Pseudomonas aeruginosa hemN (Oxygen-independent coproporphyrinogen III oxidase)

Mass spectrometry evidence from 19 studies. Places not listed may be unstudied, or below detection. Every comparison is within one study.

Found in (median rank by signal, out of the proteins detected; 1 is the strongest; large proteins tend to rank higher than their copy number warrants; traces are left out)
- cultured cells (Pseudomonas aeruginosa with Pseudomonas phage WCHPA-P1) — #210 of 3400 (1 study)
- cultured cells — #430 of 2400 (14 studies, middle half 280 to 830)
- cultured cells (Pseudomonas aeruginosa with Achromobacter xylosoxidans) — #360 of 840 (1 study)
- cultured cells (Pseudomonas aeruginosa with Pseudomonas phage phiKZ) — #1100 of 3000 (2 studies, 1000 to 1200)
- intracellular in epithelial cells (Pseudomonas aeruginosa with Homo sapiens) — #2200 of 4200 (1 study)

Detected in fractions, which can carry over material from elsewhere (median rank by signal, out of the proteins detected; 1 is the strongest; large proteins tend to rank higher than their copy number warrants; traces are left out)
- cultured cells, cell surface — #100 of 930 (1 study)
- cultured cells, membranes — #480 of 3600 (1 study)

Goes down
- Pseudomonas aeruginosa clinical isolate LESB58 grown in cation-adjusted Mueller-Hinton broth; carbenicillin (4 h) vs untreated 4 h control: 14× (n=4)
- Pseudomonas aeruginosa UCBPP-PA14 cells in MOPS minimal medium; 24 h carbon starvation (after nitrogen starvation) vs 48 h nitrogen starvation: 3.8× (n=4)
- Pseudomonas aeruginosa UCBPP-PA14 cells in MOPS minimal medium; nutrient-replete growth vs 48 h nitrogen starvation: 2.4× (n=4)